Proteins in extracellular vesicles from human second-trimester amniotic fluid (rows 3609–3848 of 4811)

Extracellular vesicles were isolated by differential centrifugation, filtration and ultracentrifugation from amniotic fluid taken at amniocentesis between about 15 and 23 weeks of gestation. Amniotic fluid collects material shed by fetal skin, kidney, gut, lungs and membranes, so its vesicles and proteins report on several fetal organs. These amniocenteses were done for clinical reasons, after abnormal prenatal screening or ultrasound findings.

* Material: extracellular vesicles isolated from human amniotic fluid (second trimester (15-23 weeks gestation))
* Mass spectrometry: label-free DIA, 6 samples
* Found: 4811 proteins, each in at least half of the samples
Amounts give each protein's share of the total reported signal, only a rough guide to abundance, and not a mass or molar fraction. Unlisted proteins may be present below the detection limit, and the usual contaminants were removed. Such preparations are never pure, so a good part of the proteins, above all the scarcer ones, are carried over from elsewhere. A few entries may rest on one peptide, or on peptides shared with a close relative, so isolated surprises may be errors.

3609. Lamin-B1 (LMNB1) [P20700] — 5.1 ppm, annotated in: nucleus
3610. SLIT and NTRK-like protein 6 (SLITRK6) [Q9H5Y7] — 5.1 ppm, annotated in: cell membrane
3611. Methionine aminopeptidase 2 (METAP2) [P50579] — 5.1 ppm, annotated in: cytoplasm
3612. Transmembrane protein 132A (TMEM132A) [Q24JP5] — 5.1 ppm, detected in 3 of 6, annotated in: Golgi and endoplasmic reticulum
3613. Pre-mRNA-processing factor 6 (PRPF6) [O94906] — 5.1 ppm, annotated in: nucleus and nucleoplasm
3614. 5'-3' exonuclease PLD4 (PLD4) [Q96BZ4] — 5.1 ppm, detected in 4 of 6, annotated in: endoplasmic reticulum and Golgi
3615. Cysteine-rich protein 2 (CRIP2) [P52943] — 5.1 ppm
3616. Interferon-induced, double-stranded RNA-activated protein kinase (EIF2AK2) [P19525] — 5.1 ppm, annotated in: cytoplasm and nucleus
3617. DNA topoisomerase 2-beta (TOP2B) [Q02880] — 5.1 ppm, annotated in: nucleus and nucleolus
3618. Pumilio homolog 1 (PUM1) [Q14671] — 5.1 ppm, annotated in: cytoplasm and p-body
3619. Ras GTPase-activating-like protein IQGAP2 (IQGAP2) [Q13576] — 5.1 ppm
3620. Xaa-Arg dipeptidase (PM20D2) [Q8IYS1] — 5.1 ppm
3621. Inositol polyphosphate 5-phosphatase OCRL (OCRL) [Q01968] — 5.1 ppm, annotated in: cytoplasmic vesicle and phagosome membrane
3622. 2'-5'-oligoadenylate synthase 3 (OAS3) [Q9Y6K5] — 5.1 ppm, annotated in: cytoplasm and nucleus
3623. Transmembrane protein 79 (TMEM79) [Q9BSE2] — 5.1 ppm, annotated in: lysosome and Golgi
3624. Vacuolar protein sorting-associated protein 45 (VPS45) [Q9NRW7] — 5.1 ppm, annotated in: Golgi and endosome membrane
3625. Cytosolic acyl coenzyme A thioester hydrolase (ACOT7) [O00154] — 5.1 ppm, annotated in: cytoplasm and cytosol
3626. Acetyl-coenzyme A synthetase 2-like, mitochondrial (ACSS1) [Q9NUB1] — 5.1 ppm, annotated in: mitochondrion
3627. Ephrin-B2 (EFNB2) [P52799] — 5.1 ppm, detected in 5 of 6, annotated in: cell membrane and cell junction
3628. Pancreatic triacylglycerol lipase (PNLIP) [P16233] — 5.1 ppm, detected in 5 of 6, annotated in: secreted
3629. Pseudokinase FAM20A (FAM20A) [Q96MK3] — 5.1 ppm, detected in 5 of 6, annotated in: secreted and Golgi
3630. Syndecan-1 (SDC1) [P18827] — 5.1 ppm, annotated in: membrane and secreted
3631. Leucine-rich repeat-containing protein 40 (LRRC40) [Q9H9A6] — 5.1 ppm
3632. Phosphoinositide 3-kinase regulatory subunit 4 (PIK3R4) [Q99570] — 5.1 ppm, annotated in: late endosome and cytoplasmic vesicle
3633. Serine/threonine-protein phosphatase 6 regulatory subunit 3 (PPP6R3) [Q5H9R7] — 5 ppm, annotated in: cytoplasm and nucleus
3634. Uncharacterized protein C1orf198 (C1orf198) [Q9H425] — 5 ppm, detected in 4 of 6, annotated in: cytoplasm
3635. Angiopoietin-related protein 4 (ANGPTL4) [Q9BY76] — 5 ppm, annotated in: secreted and extracellular space
3636. Ubiquitin conjugation factor E4 A (UBE4A) [Q14139] — 5 ppm, annotated in: cytoplasm
3637. MICAL-like protein 1 (MICALL1) [Q8N3F8] — 5 ppm, annotated in: recycling endosome membrane and late endosome membrane
3638. DNA replication licensing factor MCM4 (MCM4) [P33991] — 5 ppm, detected in 4 of 6, annotated in: nucleus and chromosome
3639. DNA repair protein RAD50 (RAD50) [Q92878] — 5 ppm, annotated in: nucleus and chromosome
3640. Inositol-tetrakisphosphate 1-kinase (ITPK1) [Q13572] — 5 ppm, detected in 5 of 6
3641. Vacuolar protein sorting-associated protein 26B (VPS26B) [Q4G0F5] — 5 ppm, annotated in: cytoplasm and membrane
3642. Transportin-3 (TNPO3) [Q9Y5L0] — 5 ppm, annotated in: nucleus and cytoplasm
3643. Ras-related protein Rab-2B (RAB2B) [Q8WUD1] — 5 ppm, annotated in: cell membrane and endoplasmic reticulum
3644. Astrocytic phosphoprotein PEA-15 (PEA15) [Q15121] — 5 ppm, annotated in: cytoplasm
3645. Heme oxygenase 1 (HMOX1) [P09601] — 5 ppm, annotated in: endoplasmic reticulum
3646. Uridine phosphorylase 1 (UPP1) [Q16831] — 5 ppm, detected in 5 of 6
3647. Clathrin light chain B (CLTB) [P09497] — 5 ppm, annotated in: cytoplasmic vesicle membrane and membrane
3648. Mth938 domain-containing protein (AAMDC) [Q9H7C9] — 5 ppm, annotated in: cytoplasm
3649. Casein kinase I isoform gamma-2 (CSNK1G2) [P78368] — 5 ppm, annotated in: cytoplasm and cell cortex
3650. Immunoglobulin superfamily member 10 (IGSF10) [Q6WRI0] — 5 ppm, detected in 4 of 6, annotated in: secreted
3651. Protein-arginine deiminase type-1 (PADI1) [Q9ULC6] — 5 ppm, detected in 5 of 6, annotated in: cytoplasm
3652. Carbohydrate sulfotransferase 15 (CHST15) [Q7LFX5] — 5 ppm, annotated in: Golgi
3653. D-beta-hydroxybutyrate dehydrogenase, mitochondrial (BDH1) [Q02338] — 5 ppm, annotated in: mitochondrion
3654. Leucine-rich PPR motif-containing protein, mitochondrial (LRPPRC) [P42704] — 5 ppm, annotated in: mitochondrion and nucleus
3655. Calretinin (CALB2) [P22676] — 5 ppm, annotated in: synapse and cell projection
3656. Sarcoplasmic/endoplasmic reticulum calcium ATPase 2 (ATP2A2) [P16615] — 5 ppm, annotated in: endoplasmic reticulum and sarcoplasmic reticulum membrane
3657. Peripheral plasma membrane protein CASK (CASK) [O14936] — 5 ppm, annotated in: nucleus and cytoplasm
3658. Lactoperoxidase (LPO) [P22079] — 5 ppm, detected in 3 of 6, annotated in: secreted and cytoplasm
3659. LIM domain only protein 7 (LMO7) [Q8WWI1] — 5 ppm
3660. Leucine-rich repeat-containing protein 17 (LRRC17) [Q8N6Y2] — 5 ppm, detected in 5 of 6, annotated in: secreted and extracellular space
3661. V-type proton ATPase subunit C 2 (ATP6V1C2) [Q8NEY4] — 5 ppm
3662. Peptidyl-prolyl cis-trans isomerase NIMA-interacting 1 (PIN1) [Q13526] — 5 ppm, annotated in: nucleus and cytoplasm
3663. Ubiquitin-like modifier-activating enzyme 7 (UBA7) [P41226] — 5 ppm, detected in 5 of 6, annotated in: cytoplasm and nucleus
3664. Importin-9 (IPO9) [Q96P70] — 5 ppm, annotated in: cytoplasm and nucleus
3665. Transmembrane protein 59 (TMEM59) [Q9BXS4] — 5 ppm, annotated in: late endosome membrane and lysosome
3666. TRAF2 and NCK-interacting protein kinase (TNIK) [Q9UKE5] — 4.9 ppm, annotated in: nucleus and cytoplasm
3667. Neural cell adhesion molecule L1-like protein (CHL1) [O00533] — 4.9 ppm, detected in 4 of 6, annotated in: cell membrane and secreted
3668. Unconventional myosin-XVIIIa (MYO18A) [Q92614] — 4.9 ppm, annotated in: Golgi and cytoplasm
3669. Cadherin-13 (CDH13) [P55290] — 4.9 ppm, annotated in: cell membrane and cytoplasm
3670. Vascular cell adhesion protein 1 (VCAM1) [P19320] — 4.9 ppm, annotated in: cell membrane and secreted
3671. Protein enabled homolog (ENAH) [Q8N8S7] — 4.9 ppm, annotated in: cytoplasm and cytoskeleton
3672. Heterogeneous nuclear ribonucleoprotein H3 (HNRNPH3) [P31942] — 4.9 ppm, annotated in: nucleus
3673. Splicing factor 3A subunit 1 (SF3A1) [Q15459] — 4.9 ppm, annotated in: nucleus
3674. Cyclin-dependent kinase 5 (CDK5) [Q00535] — 4.9 ppm, annotated in: cytoplasm and nucleus
3675. Tumor protein D54 (TPD52L2) [O43399] — 4.9 ppm
3676. E3 ubiquitin-protein ligase TRAF7 (TRAF7) [Q6Q0C0] — 4.9 ppm, annotated in: cytoplasmic vesicle and cytoplasm
3677. UDP-GlcNAc:betaGal beta-1,3-N-acetylglucosaminyltransferase 9 (B3GNT9) [Q6UX72] — 4.9 ppm, annotated in: Golgi
3678. ADP-ribosyl cyclase/cyclic ADP-ribose hydrolase 1 (CD38) [P28907] — 4.9 ppm, detected in 4 of 6, annotated in: cell surface and membrane
3679. Acetyl-CoA carboxylase 1 (ACACA) [Q13085] — 4.9 ppm, annotated in: cytoplasm and cytosol
3680. Signal transducer and activator of transcription 6 (STAT6) [P42226] — 4.9 ppm, annotated in: cytoplasm and nucleus
3681. Protein O-GlcNAcase (OGA) [O60502] — 4.9 ppm, annotated in: nucleus and cytoplasm
3682. Extracellular matrix organizing protein FRAS1 (FRAS1) [Q86XX4] — 4.9 ppm, annotated in: cell membrane
3683. Serine hydrolase BPHL (BPHL) [Q86WA6] — 4.9 ppm, annotated in: mitochondrion
3684. Signal peptide, CUB and EGF-like domain-containing protein 1 (SCUBE1) [Q8IWY4] — 4.9 ppm, annotated in: secreted and cell membrane
3685. Progranulin (GRN) [P28799] — 4.9 ppm, annotated in: secreted and lysosome
3686. Ubiquitin carboxyl-terminal hydrolase isozyme L5 (UCHL5) [Q9Y5K5] — 4.8 ppm, annotated in: cytoplasm and nucleus
3687. Kynureninase (KYNU) [Q16719] — 4.8 ppm, annotated in: cytoplasm and cytosol
3688. Cytoplasmic dynein 1 intermediate chain 2 (DYNC1I2) [Q13409] — 4.8 ppm, annotated in: cytoplasm and cytoskeleton
3689. C4b-binding protein beta chain (C4BPB) [P20851] — 4.8 ppm, detected in 5 of 6, annotated in: secreted
3690. Syntaxin-4 (STX4) [Q12846] — 4.8 ppm, annotated in: cell membrane and cell projection
3691. Uridylate-specific endoribonuclease (ENDOU) [P21128] — 4.8 ppm, detected in 4 of 6, annotated in: secreted
3692. 3-hydroxyisobutyrate dehydrogenase, mitochondrial (HIBADH) [P31937] — 4.8 ppm, annotated in: mitochondrion
3693. Anamorsin (CIAPIN1) [Q6FI81] — 4.8 ppm, annotated in: cytoplasm and nucleus
3694. Semaphorin-6B (SEMA6B) [Q9H3T3] — 4.8 ppm, detected in 5 of 6, annotated in: cell membrane
3695. Regulator of chromosome condensation (RCC1) [P18754] — 4.8 ppm, annotated in: nucleus and chromosome
3696. Neogenin (NEO1) [Q92859] — 4.8 ppm, annotated in: cell membrane
3697. Netrin-4 (NTN4) [Q9HB63] — 4.8 ppm, detected in 5 of 6, annotated in: secreted and extracellular space
3698. P2X purinoceptor 7 (P2RX7) [Q99572] — 4.8 ppm, detected in 4 of 6, annotated in: cell membrane
3699. C-Jun-amino-terminal kinase-interacting protein 4 (SPAG9) [O60271] — 4.8 ppm, annotated in: cytoplasm and perinuclear region
3700. SH3 domain-binding glutamic acid-rich-like protein 2 (SH3BGRL2) [Q9UJC5] — 4.8 ppm, annotated in: nucleus
3701. Armadillo repeat-containing protein 8 (ARMC8) [Q8IUR7] — 4.8 ppm, annotated in: nucleus and cytoplasm
3702. Transcriptional coactivator YAP1 (YAP1) [P46937] — 4.8 ppm, annotated in: cytoplasm and nucleus
3703. V-type proton ATPase subunit B, kidney isoform (ATP6V1B1) [P15313] — 4.8 ppm, annotated in: apical cell membrane and basolateral cell membrane
3704. TNF receptor-associated factor 2 (TRAF2) [Q12933] — 4.8 ppm, detected in 5 of 6, annotated in: cytoplasm
3705. Nuclear factor NF-kappa-B p105 subunit (NFKB1) [P19838] — 4.8 ppm, annotated in: cytoplasm and nucleus
3706. Rab3 GTPase-activating protein non-catalytic subunit (RAB3GAP2) [Q9H2M9] — 4.8 ppm, annotated in: cytoplasm and endoplasmic reticulum
3707. Immunoglobulin heavy variable 2-70 (IGHV2-70) [P01814] — 4.8 ppm, detected in 5 of 6, annotated in: secreted and cell membrane
3708. RNA-binding protein FUS (FUS) [P35637] — 4.8 ppm, annotated in: nucleus
3709. Amidophosphoribosyltransferase (PPAT) [Q06203] — 4.8 ppm
3710. Protein OSCP1 (OSCP1) [Q8WVF1] — 4.8 ppm, annotated in: basal cell membrane
3711. Guanidinoacetate N-methyltransferase (GAMT) [Q14353] — 4.8 ppm
3712. Secreted phosphoprotein 24 (SPP2) [Q13103] — 4.8 ppm, annotated in: secreted
3713. Monocarboxylate transporter 10 (SLC16A10) [Q8TF71] — 4.8 ppm, detected in 5 of 6, annotated in: cell membrane and basolateral cell membrane
3714. Serine/threonine-protein kinase TAO2 (TAOK2) [Q9UL54] — 4.8 ppm, annotated in: cytoplasmic vesicle membrane and cytoplasm
3715. FAS-associated factor 1 (FAF1) [Q9UNN5] — 4.8 ppm, annotated in: nucleus
3716. E3 ubiquitin-protein ligase LRSAM1 (LRSAM1) [Q6UWE0] — 4.8 ppm, annotated in: cytoplasm
3717. Bcl-2/adenovirus E1B 19 kDa-interacting protein 2-like protein (BNIPL) [Q7Z465] — 4.8 ppm, detected in 4 of 6
3718. Palmitoyltransferase ZDHHC5 (ZDHHC5) [Q9C0B5] — 4.8 ppm, annotated in: cell membrane and synapse
3719. Lanosterol synthase (LSS) [P48449] — 4.7 ppm, annotated in: endoplasmic reticulum
3720. Ribonuclease 4 (RNASE4) [P34096] — 4.7 ppm, annotated in: secreted
3721. Metal cation symporter ZIP14 (SLC39A14) [Q15043] — 4.7 ppm, annotated in: cell membrane and apical cell membrane
3722. 1-phosphatidylinositol 4,5-bisphosphate phosphodiesterase gamma-2 (PLCG2) [P16885] — 4.7 ppm, annotated in: membrane raft
3723. Nucleolar protein 58 (NOP58) [Q9Y2X3] — 4.7 ppm, annotated in: nucleus and nucleolus
3724. RelA-associated inhibitor (PPP1R13L) [Q8WUF5] — 4.7 ppm, annotated in: cytoplasm and nucleus
3725. Eukaryotic translation initiation factor 3 subunit J (EIF3J) [O75822] — 4.7 ppm, annotated in: cytoplasm
3726. MICOS complex subunit MIC60 (IMMT) [Q16891] — 4.7 ppm, annotated in: mitochondrion
3727. Queuine tRNA-ribosyltransferase catalytic subunit 1 (QTRT1) [Q9BXR0] — 4.7 ppm, detected in 5 of 6, annotated in: cytoplasm and mitochondrion
3728. Beta/gamma crystallin domain-containing protein 2 (CRYBG2) [Q8N1P7] — 4.7 ppm, detected in 5 of 6
3729. N-acetylneuraminate lyase (NPL) [Q9BXD5] — 4.7 ppm, annotated in: cytoplasm
3730. Formimidoyltransferase-cyclodeaminase (FTCD) [O95954] — 4.7 ppm, detected in 5 of 6, annotated in: cytoplasm and cytosol
3731. Mitochondrial enolase superfamily member 1 (ENOSF1) [Q7L5Y1] — 4.7 ppm, annotated in: mitochondrion
3732. Ubiquitin thioesterase OTU1 (YOD1) [Q5VVQ6] — 4.7 ppm, detected in 5 of 6, annotated in: cytoplasm
3733. Guanine nucleotide-binding protein subunit alpha-12 (GNA12) [Q03113] — 4.7 ppm, annotated in: cell membrane and lateral cell membrane
3734. Signal-transducing adaptor protein 2 (STAP2) [Q9UGK3] — 4.7 ppm, annotated in: cytoplasm
3735. Protein OS-9 (OS9) [Q13438] — 4.7 ppm, annotated in: endoplasmic reticulum
3736. Golgi-specific brefeldin A-resistance guanine nucleotide exchange factor 1 (GBF1) [Q92538] — 4.7 ppm, annotated in: Golgi and endoplasmic reticulum
3737. Mucin-22 (MUC22) [E2RYF6] — 4.7 ppm, detected in 4 of 6, annotated in: membrane
3738. Protein YIPF6 (YIPF6) [Q96EC8] — 4.7 ppm, annotated in: Golgi
3739. NPC intracellular cholesterol transporter 2 (NPC2) [P61916] — 4.7 ppm, annotated in: secreted and endoplasmic reticulum
3740. Protein phosphatase 1F (PPM1F) [P49593] — 4.7 ppm
3741. N-terminal kinase-like protein (SCYL1) [Q96KG9] — 4.7 ppm, annotated in: cytoplasm and cytoskeleton
3742. Arf-GAP with Rho-GAP domain, ANK repeat and PH domain-containing protein 2 (ARAP2) [Q8WZ64] — 4.7 ppm, annotated in: cytoplasm
3743. Synapsin-1 (SYN1) [P17600] — 4.7 ppm, annotated in: synapse and Golgi
3744. Eukaryotic translation initiation factor 1A, Y-chromosomal (EIF1AY/EIF1AX) [O14602] — 4.7 ppm, annotated in: cytoplasm
3745. Zinc finger Ran-binding domain-containing protein 2 (ZRANB2) [O95218] — 4.7 ppm, detected in 3 of 6, annotated in: nucleus
3746. F-box/LRR-repeat protein 18 (FBXL18) [Q96ME1] — 4.6 ppm
3747. Ketimine reductase mu-crystallin (CRYM) [Q14894] — 4.6 ppm, annotated in: cytoplasm
3748. Phosphatidylinositol 5-phosphate 4-kinase type-2 alpha (PIP4K2A) [P48426] — 4.6 ppm, annotated in: cell membrane and nucleus
3749. BBSome complex member BBS4 (BBS4) [Q96RK4] — 4.6 ppm, annotated in: cytoplasm and cytoskeleton
3750. Heterogeneous nuclear ribonucleoprotein A0 (HNRNPA0) [Q13151] — 4.6 ppm, annotated in: nucleus
3751. Beta-1,3-N-acetylglucosaminyltransferase manic fringe (MFNG) [O00587] — 4.6 ppm, annotated in: Golgi
3752. Endoplasmic reticulum-Golgi intermediate compartment protein 1 (ERGIC1) [Q969X5] — 4.6 ppm, annotated in: endoplasmic reticulum and Golgi
3753. Putative heat shock protein HSP 90-beta 4 (HSP90AB4P) [Q58FF6] — 4.6 ppm, annotated in: cytoplasm
3754. Protocadherin gamma-A11 (PCDHGA11) [Q9Y5H2] — 4.6 ppm, annotated in: cell membrane
3755. Leucine-rich repeat-containing protein 59 (LRRC59) [Q96AG4] — 4.6 ppm, annotated in: microsome membrane and endoplasmic reticulum
3756. Serine/threonine-protein kinase MARK2 (MARK2) [Q7KZI7] — 4.6 ppm, annotated in: cell membrane and cytoplasm
3757. E3 ubiquitin-protein ligase XIAP (XIAP) [P98170] — 4.6 ppm, annotated in: cytoplasm and nucleus
3758. 1-phosphatidylinositol 4,5-bisphosphate phosphodiesterase delta-3 (PLCD3) [Q8N3E9] — 4.6 ppm, annotated in: membrane and cytoplasm
3759. Iron-responsive element-binding protein 2 (IREB2) [P48200] — 4.6 ppm, annotated in: cytoplasm
3760. EF-hand calcium-binding domain-containing protein 14 (EFCAB14) [O75071] — 4.6 ppm
3761. Translocon-associated protein subunit delta (SSR4) [P51571] — 4.6 ppm, annotated in: endoplasmic reticulum
3762. Phospholipase A-2-activating protein (PLAA) [Q9Y263] — 4.6 ppm, annotated in: nucleus and cytoplasm
3763. Translation machinery-associated protein 7 (TMA7) [Q9Y2S6] — 4.6 ppm
3764. TNF receptor-associated factor 6 (TRAF6) [Q9Y4K3] — 4.6 ppm, detected in 5 of 6, annotated in: cytoplasm and cell cortex
3765. Cysteine-rich secretory protein LCCL domain-containing 1 (CRISPLD1) [Q9H336] — 4.5 ppm, annotated in: secreted
3766. Caprin-1 (CAPRIN1) [Q14444] — 4.5 ppm, detected in 4 of 6, annotated in: cytoplasm and cytoplasmic ribonucleoprotein granule
3767. Monocarboxylate transporter 4 (SLC16A3) [O15427] — 4.5 ppm, detected in 5 of 6, annotated in: cell membrane and basolateral cell membrane
3768. Engulfment and cell motility protein 3 (ELMO3) [Q96BJ8] — 4.5 ppm, annotated in: cytoplasm
3769. Solute carrier organic anion transporter family member 1B1 (SLCO1B1) [Q9Y6L6] — 4.5 ppm, detected in 5 of 6, annotated in: basolateral cell membrane and basal cell membrane
3770. RUN and FYVE domain-containing protein 1 (RUFY1) [Q96T51] — 4.5 ppm, detected in 5 of 6, annotated in: early endosome membrane
3771. Galectin-9 (LGALS9) [O00182] — 4.5 ppm, annotated in: cytoplasm and nucleus
3772. DIS3-like exonuclease 2 (DIS3L2) [Q8IYB7] — 4.5 ppm, detected in 5 of 6, annotated in: cytoplasm and p-body
3773. Protein shisa-4 (SHISA4) [Q96DD7] — 4.5 ppm, detected in 5 of 6, annotated in: membrane
3774. Heparan sulfate 2-O-sulfotransferase 1 (HS2ST1) [Q7LGA3] — 4.5 ppm, detected in 5 of 6, annotated in: Golgi
3775. Ran GTPase-activating protein 1 (RANGAP1) [P46060] — 4.5 ppm, annotated in: cytoplasm and nucleus
3776. Atlastin-3 (ATL3) [Q6DD88] — 4.5 ppm, annotated in: endoplasmic reticulum
3777. Nuclear protein localization protein 4 homolog (NPLOC4) [Q8TAT6] — 4.5 ppm, detected in 4 of 6, annotated in: cytoplasm and cytosol
3778. Kinesin-like protein KIF2A (KIF2A) [O00139] — 4.5 ppm, annotated in: cytoplasm and cytoskeleton
3779. Lysine-specific histone demethylase 1A (KDM1A) [O60341] — 4.5 ppm, annotated in: nucleus and chromosome
3780. Band 4.1-like protein 3 (EPB41L3) [Q9Y2J2] — 4.5 ppm, annotated in: cytoplasm and cytoskeleton
3781. WD repeat-containing protein 54 (WDR54) [Q9H977] — 4.5 ppm, annotated in: vesicle and cytoplasm
3782. Beta-enolase (ENO3) [P13929] — 4.5 ppm, detected in 4 of 6, annotated in: cytoplasm
3783. Serine/threonine-protein kinase 10 (STK10) [O94804] — 4.5 ppm, annotated in: cell membrane
3784. Lymphatic vessel endothelial hyaluronic acid receptor 1 (LYVE1) [Q9Y5Y7] — 4.5 ppm, annotated in: cell membrane
3785. CYFIP-related Rac1 interactor A (CYRIA) [Q9H0Q0] — 4.5 ppm, annotated in: membrane
3786. Paralemmin-1 (PALM) [O75781] — 4.5 ppm, annotated in: cell membrane and cell projection
3787. Oligoribonuclease, mitochondrial (REXO2) [Q9Y3B8] — 4.5 ppm, detected in 5 of 6, annotated in: mitochondrion and cytoplasm
3788. Phosphatidylinositol 4-kinase type 2-alpha (PI4K2A) [Q9BTU6] — 4.5 ppm, annotated in: Golgi and membrane raft
3789. Retinaldehyde dehydrogenase 3 (ALDH1A3) [P47895] — 4.4 ppm, annotated in: cytoplasm
3790. High mobility group protein B2 (HMGB2) [P26583] — 4.4 ppm, annotated in: nucleus and chromosome
3791. Arfaptin-1 (ARFIP1) [P53367] — 4.4 ppm, annotated in: Golgi
3792. Calpastatin (CAST) [P20810] — 4.4 ppm
3793. Ragulator complex protein LAMTOR1 (LAMTOR1) [Q6IAA8] — 4.4 ppm, annotated in: lysosome and late endosome membrane
3794. Exocyst complex component 6 (EXOC6) [Q8TAG9] — 4.4 ppm, annotated in: cytoplasm and perinuclear region
3795. 5'-AMP-activated protein kinase subunit gamma-2 (PRKAG2) [Q9UGJ0] — 4.4 ppm, detected in 4 of 6
3796. CHD9 neighbor protein (CHD9NB) [A0A1B0GV96] — 4.4 ppm
3797. Transmembrane protein 237 (TMEM237) [Q96Q45] — 4.4 ppm, detected in 5 of 6, annotated in: membrane and cell projection
3798. Dual oxidase maturation factor 1 (DUOXA1) [Q1HG43] — 4.4 ppm, detected in 5 of 6, annotated in: membrane
3799. UL16-binding protein 3 (ULBP3) [Q9BZM4] — 4.4 ppm, annotated in: cell membrane
3800. Mediator of RNA polymerase II transcription subunit 1 (MED1) [Q15648] — 4.4 ppm, annotated in: nucleus
3801. Trafficking protein particle complex subunit 12 (TRAPPC12) [Q8WVT3] — 4.4 ppm, annotated in: endoplasmic reticulum and nucleus
3802. Phosphatidylinositol 5-phosphate 4-kinase type-2 beta (PIP4K2B) [P78356] — 4.4 ppm, annotated in: endoplasmic reticulum and cell membrane
3803. Armadillo-like helical domain-containing protein 3 (ARMH3) [Q5T2E6] — 4.4 ppm, annotated in: Golgi and cytoplasm
3804. Cystic fibrosis transmembrane conductance regulator (CFTR) [P13569] — 4.4 ppm, annotated in: apical cell membrane and early endosome membrane
3805. Myelin regulatory factor (MYRF) [Q9Y2G1] — 4.4 ppm, annotated in: endoplasmic reticulum and nucleus
3806. Pancreatic lipase-related protein 2 (PNLIPRP2) [P54317] — 4.4 ppm, detected in 4 of 6, annotated in: secreted and zymogen granule membrane
3807. Peptide-N(4)-(N-acetyl-beta-glucosaminyl)asparagine amidase (NGLY1) [Q96IV0] — 4.4 ppm, annotated in: cytoplasm
3808. Attractin-like protein 1 (ATRNL1) [Q5VV63] — 4.4 ppm, detected in 4 of 6, annotated in: membrane
3809. Guanylate-binding protein 1 (GBP1) [P32455] — 4.4 ppm, annotated in: cytoplasmic vesicle membrane and Golgi
3810. Junctional adhesion molecule-like (JAML) [Q86YT9] — 4.4 ppm, detected in 4 of 6, annotated in: cell membrane and cell junction
3811. ER lumen protein-retaining receptor 3 (KDELR3) [O43731] — 4.4 ppm, annotated in: endoplasmic reticulum and Golgi
3812. 26S proteasome non-ATPase regulatory subunit 4 (PSMD4) [P55036] — 4.4 ppm
3813. Zinc transporter ZIP2 (SLC39A2) [Q9NP94] — 4.4 ppm, annotated in: cell membrane
3814. Hyaluronidase-2 (HYAL2) [Q12891] — 4.4 ppm, annotated in: cell membrane
3815. Microtubule-associated protein 1S (MAP1S) [Q66K74] — 4.4 ppm, annotated in: nucleus and cytoplasm
3816. G protein-coupled receptor kinase 6 (GRK6) [P43250] — 4.4 ppm, annotated in: membrane
3817. Ras GTPase-activating protein 2 (RASA2) [Q15283] — 4.3 ppm, annotated in: cytoplasm and perinuclear region
3818. Ephrin-A1 (EFNA1) [P20827] — 4.3 ppm, detected in 5 of 6, annotated in: cell membrane and secreted
3819. RNA transcription, translation and transport factor protein (RTRAF) [Q9Y224] — 4.3 ppm, annotated in: nucleus and cytoplasm
3820. Clathrin light chain A (CLTA) [P09496] — 4.3 ppm, annotated in: cytoplasmic vesicle membrane and membrane
3821. Palmitoyl-protein thioesterase ABHD10, mitochondrial (ABHD10) [Q9NUJ1] — 4.3 ppm, annotated in: mitochondrion
3822. DENN domain-containing protein 2D (DENND2D) [Q9H6A0] — 4.3 ppm, detected in 4 of 6, annotated in: cytoplasm
3823. ARF GTPase-activating protein GIT1 (GIT1) [Q9Y2X7] — 4.3 ppm, detected in 4 of 6, annotated in: cytoplasm and synapse
3824. Ran-binding protein 9 (RANBP9) [Q96S59] — 4.3 ppm, annotated in: cytoplasm and nucleus
3825. Ubiquitin carboxyl-terminal hydrolase MINDY-1 (MINDY1) [Q8N5J2] — 4.3 ppm
3826. Serine/threonine-protein kinase D2 (PRKD2) [Q9BZL6] — 4.3 ppm, annotated in: cytoplasm and cell membrane
3827. Phospholipid-transporting ATPase IA (ATP8A1) [Q9Y2Q0] — 4.3 ppm, annotated in: cytoplasmic vesicle and secretory vesicle
3828. Thymosin beta-10 (TMSB10) [P63313] — 4.3 ppm, detected in 5 of 6, annotated in: cytoplasm and cytoskeleton
3829. Apoptosis-associated speck-like protein containing a CARD (PYCARD) [Q9ULZ3] — 4.3 ppm, annotated in: cytoplasm and inflammasome
3830. Signal recognition particle 14 kDa protein (SRP14) [P37108] — 4.3 ppm, annotated in: cytoplasm
3831. Glypican-6 (GPC6) [Q9Y625] — 4.3 ppm, annotated in: cell membrane and secreted
3832. Alpha-methylacyl-CoA racemase (AMACR) [Q9UHK6] — 4.3 ppm, annotated in: peroxisome and mitochondrion
3833. Tyrosine-protein kinase transmembrane receptor ROR2 (ROR2) [Q01974] — 4.3 ppm, annotated in: cell membrane
3834. Cell cycle and apoptosis regulator protein 2 (CCAR2) [Q8N163] — 4.3 ppm, annotated in: nucleus and cytoplasm
3835. Carbohydrate sulfotransferase 7 (CHST7) [Q9NS84] — 4.3 ppm, annotated in: Golgi
3836. Carbohydrate sulfotransferase 10 (CHST10) [O43529] — 4.2 ppm, annotated in: Golgi
3837. Syntaxin-1B (STX1B) [P61266] — 4.2 ppm, annotated in: membrane and nucleus
3838. Cullin-4B (CUL4B) [Q13620] — 4.2 ppm, annotated in: cytoplasm and nucleus
3839. HLA class I histocompatibility antigen, alpha chain G (HLA-G) [P17693] — 4.2 ppm, detected in 3 of 6, annotated in: cell membrane and endoplasmic reticulum
3840. Adenosine deaminase 2 (ADA2) [Q9NZK5] — 4.2 ppm, detected in 5 of 6, annotated in: secreted
3841. Polypeptide N-acetylgalactosaminyltransferase 10 (GALNT10) [Q86SR1] — 4.2 ppm, annotated in: Golgi
3842. Haloacid dehalogenase-like hydrolase domain-containing 5 (HDHD5) [Q9BXW7] — 4.2 ppm, detected in 3 of 6
3843. TBC1 domain family member 23 (TBC1D23) [Q9NUY8] — 4.2 ppm, detected in 5 of 6, annotated in: Golgi and cytoplasmic vesicle
3844. GTP-binding protein Rit1 (RIT1) [Q92963] — 4.2 ppm, annotated in: cell membrane
3845. Phosphatidylinositol 4-phosphate 3-kinase C2 domain-containing subunit alpha (PIK3C2A) [O00443] — 4.2 ppm, annotated in: cell membrane and cytoplasmic vesicle
3846. Protocadherin Fat 2 (FAT2) [Q9NYQ8] — 4.2 ppm, annotated in: cell membrane and cell junction
3847. Podocin (NPHS2) [Q9NP85] — 4.2 ppm, annotated in: cell membrane and endoplasmic reticulum
3848. Protein transport protein Sec61 subunit alpha isoform 1 (SEC61A1) [P61619] — 4.2 ppm, detected in 5 of 6, annotated in: endoplasmic reticulum